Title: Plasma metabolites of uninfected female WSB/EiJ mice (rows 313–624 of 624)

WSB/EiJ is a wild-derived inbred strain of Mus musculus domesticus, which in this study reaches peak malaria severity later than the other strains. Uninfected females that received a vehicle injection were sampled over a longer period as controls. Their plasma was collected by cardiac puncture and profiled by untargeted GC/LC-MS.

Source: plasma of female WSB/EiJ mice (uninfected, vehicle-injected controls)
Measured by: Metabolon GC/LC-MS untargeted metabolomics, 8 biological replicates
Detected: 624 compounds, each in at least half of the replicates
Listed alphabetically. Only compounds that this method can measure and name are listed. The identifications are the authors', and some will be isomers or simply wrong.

HexCer 18:1;O2/18:0; HexCer 18:1;O2/24:1 (tentative); HexCer 38:1;O2 (tentative); Histidine; Homoarginine; Homocitrulline; Homostachydrine (tentative): found in 7 of 8; Homovanillic acid sulfate: found in 7 of 8; Hydroquinone sulfate: found in 4 of 8; Hypotaurine; Imidazoleacetic acid: found in 5 of 8; Imidazolepropionic acid; Iminodiacetic acid; IMP: found in 6 of 8; Indole-3-carboxaldehyde; Indole-3-carboxylic acid: found in 7 of 8; Indoleacetic acid; Indoleacetylcarnitine (tentative): found in 4 of 8; Indoleacetylglycine; Indoleacrylic acid; Indolelactic acid; Indolepropionic acid; Indoxyl sulfate.
Inosine; Isocaproylglycine; Isocitric lactone: found in 7 of 8; Isoleucine; Isovaleric acid; Itaconic acid; Kynurenic acid; Kynurenine; Lactic acid; Leucine; Linoleic acid; Linoleoyl ethanolamide; LPC 16:0; LPC 16:0 (tentative); LPC 16:1 (tentative); LPC 18:0; LPC 18:1; LPC 18:2; LPC 18:3 (tentative); LPC 20:4 (tentative); LPC 24:0; LPC P-16:0 (tentative); LPE 16:0.
LPE 18:0; LPE 18:0 (tentative); LPE 18:1; LPE 18:2 (tentative); LPE 20:4 (tentative); LPE P-16:0 (tentative); LPE P-18:0 (tentative); LPE P-18:1 (tentative); LPG 16:0 (tentative); LPG 18:1 (tentative): found in 4 of 8; LPG 18:2 (tentative); LPI 16:0; LPI 18:0; LPI 18:2 (tentative); LPI 20:4 (tentative); Lysine; Malic acid; Malonic acid: found in 6 of 8; Mannitol or Sorbitol; Mannose: found in 7 of 8; Methionine; Methionine sulfone: found in 7 of 8; Methionine sulfoxide.
Methyl glucopyranoside; Methyl indole-3-acetate; Methylsuccinic acid; MG 14:0: found in 5 of 8; MG 16:0; MG 16:1 (tentative); MG 18:1; MG 18:2; MG 18:3; MG 20:2: found in 6 of 8; MG 20:2 (tentative): found in 5 of 8; MG 20:3; MG 20:4: found in 7 of 8; MG 22:6: found in 7 of 8; myo-Inositol: found in 7 of 8; Myristic acid; N,N,N-Trimethyl-5-aminovaleric acid; N,N,N-Trimethyl-alanylproline betaine; N-Acetyl-2-aminooctanoic acid (tentative); N-Acetyl-beta-alanine; N-Acetylalanine: found in 5 of 8; N-Acetylarginine: found in 6 of 8; N-Acetylasparagine: found in 7 of 8.
N-Acetylaspartic acid; N-Acetylaspartylglutamic acid: found in 7 of 8; N-Acetylcitrulline; N-Acetylglucosamine or N-Acetylgalactosamine: found in 5 of 8; N-Acetylglutamic acid; N-Acetylglutamine; N-Acetylglycine: found in 4 of 8; N-Acetylisoleucine; N-Acetylkynurenine; N-Acetylleucine; N-Acetylmethionine; N-Acetylneuraminic acid; N-Acetylphenylalanine; N-Acetylputrescine: found in 7 of 8; N-Acetylserine; N-Acetyltaurine; N-Acetylthreonine; N-Acetyltryptophan; N-Acetylvaline; N-delta-Acetylornithine; N-Formylanthranilic acid; N-Formylmethionine; N-Linoleoyltaurine (tentative).
N-Methylproline; N-Monomethylarginine: found in 5 of 8; N-Oleoyltaurine; N-Palmitoyltaurine; N-Stearoyltaurine; N1-Acetylspermidine; N1-Methyl-2-pyridone-5-carboxamide; N2,N2-Dimethylguanosine: found in 7 of 8; N2,N5-Diacetylornithine; N2,N6-Diacetyllysine; N4-Acetylcytidine; N6,N6,N6-Trimethyllysine; N6-Acetyllysine; N6-Carbamoylthreonyladenosine; N6-Methyllysine; N6-Succinyladenosine: found in 6 of 8; Nicotinamide; Nicotinamide N-oxide; Nicotinic acid riboside; Nonadecanedioic acid; Nonadecanoic acid; O-Sulfotyrosine; Octadecadienedioic acid (tentative).
Octadecanedioic acid; Octadecenedioic acid (tentative); Oleic acid or Vaccenic acid; Oleoyl ethanolamide; Ophthalmic acid: found in 7 of 8; Ornithine; Orotic acid; Orotidine; Palmitic acid; Palmitoleic acid; Palmitoyl ethanolamide; Pantothenic acid; PC 14:0/16:0; PC 14:0/20:4 (tentative); PC 16:0/16:0; PC 16:0/16:1 (tentative); PC 16:0/18:0; PC 16:0/18:1; PC 16:0/18:2; PC 16:0/18:3 (tentative); PC 16:0/20:4; PC 16:0/22:6; PC 16:1/18:2 (tentative).
PC 16:1/18:3 (tentative); PC 18:0/18:1; PC 18:0/18:2 (tentative); PC 18:0/20:4; PC 18:0/22:6; PC 18:1/22:6 (tentative); PC 18:2/18:2; PC 18:2/18:3 (tentative); PC 18:2/20:4 (tentative); PC P-16:0/16:0 (tentative); PC P-16:0/18:1 (tentative); PC P-16:0/18:2 (tentative); PC P-16:0/20:4 (tentative); PE 16:0/16:0 (tentative); PE 16:0/18:1; PE 16:0/18:2; PE 16:0/20:4 (tentative); PE 16:0/22:6 (tentative); PE 18:0/18:1; PE 18:0/18:2 (tentative); PE 18:0/20:4; PE 18:0/22:6 (tentative); PE 18:1/18:2 (tentative).
PE 18:1/20:4 (tentative); PE 18:1/22:6 (tentative); PE 18:2/18:2 (tentative); PE 18:2/20:4 (tentative); PE P-16:0/18:1 (tentative); PE P-16:0/18:2 (tentative); PE P-16:0/20:4 (tentative); PE P-18:0/18:2 (tentative); PE P-18:0/20:4 (tentative); Pentadecanoic acid; PG 18:0/18:1; Phenol glucuronide: found in 5 of 8; Phenol sulfate; Phenylacetic acid; Phenylacetylcarnitine: found in 7 of 8; Phenylacetylglycine; Phenylalanine; Phenyllactic acid; Phenylpyruvic acid; Phosphate; Phosphocholine; Phosphoethanolamine; PI 16:0/18:1 (tentative).
PI 16:0/18:2; PI 16:0/20:4 (tentative); PI 18:0/18:2; PI 18:0/20:4; PI 18:1/20:4 (tentative); Picolinic acid; Pimelic acid: found in 5 of 8; Pipecolic acid; Pro-Hyp-Pro; Proline; Pseudouridine; Putrescine: found in 7 of 8; Pyridoxal; Pyridoxamine; Pyroglutamic acid; Pyroglutamine (tentative); Pyruvic acid; Quinic acid: found in 5 of 8; Retinal: found in 4 of 8; Retinol; Ribitol: found in 5 of 8; Riboflavin; Ribonic acid.
Ribulonic acid or Xylulonic acid (tentative): found in 7 of 8; S-Adenosylhomocysteine; S-Methylcysteine; S-Sulfocysteine; Salicylic acid: found in 7 of 8; Salicyluric acid: found in 5 of 8; Sarcosine: found in 7 of 8; Sebacic acid; Serine; Serotonin; SM 18:0;O2/16:0 (tentative); SM 18:0;O2/22:0 (tentative); SM 18:1;O2/16:0;O (tentative); SM 18:1;O2/18:0; SM 18:1;O2/20:2 or SM 18:2;O2/20:1 or SM 16:1;O2/22:2 (tentative); SM 18:1;O2/22:0 (tentative); SM 18:1;O2/23:0 (tentative); SM 18:1;O2/24:0; SM 18:2;O2/18:1 (tentative); SM 18:2;O2/23:1 (tentative); SM 18:2;O2/24:2 (tentative); SM 31:1;O2 (tentative): found in 4 of 8; SM 32:1;O2 (tentative).
SM 32:2;O2 (tentative); SM 33:1;O2 (tentative); SM 34:1;O2; SM 34:2;O2 (tentative); SM 35:1;O2; SM 36:0;O2 (tentative); SM 36:2;O2; SM 37:1;O2 (tentative); SM 38:0;O2 (tentative); SM 38:1;O2 (tentative); SM 38:2;O2 (tentative); SM 39:1;O2 (tentative); SM 39:2;O2 (tentative); SM 40:2;O2 (tentative); SM 40:3;O2 (tentative); SM 41:2;O2 (tentative); SM 42:2;O2 (tentative); SM 42:3;O2 (tentative); SM 43:1;O2 (tentative); Spermidine; Sphingadienine; Sphinganine; Sphinganine 1-phosphate.
Sphingosine; Sphingosine 1-phosphate; Stachydrine; Stearic acid; Stearidonic acid; Stearoyl ethanolamide; Suberic acid: found in 5 of 8; Succinic acid; Succinylcarnitine; Sulfate (tentative); Taurine; Taurocholenate sulfate (tentative); Taurocholic acid; Tetradecadienedioic acid (tentative); Tetradecanedioic acid; Thiamine; Thioproline; Threonic acid; Threonine; Thymidine; Thyroxine; Tiglylcarnitine: found in 6 of 8; Tiglylglycine.
trans-4-Hydroxyproline; Trigonelline; Trimethylamine N-oxide; Tryptophan; Tyrosine; Uracil; Urea; Uric acid; Uridine; Valerylglycine; Valine; Xanthosine; Xanthurenic acid: found in 4 of 8.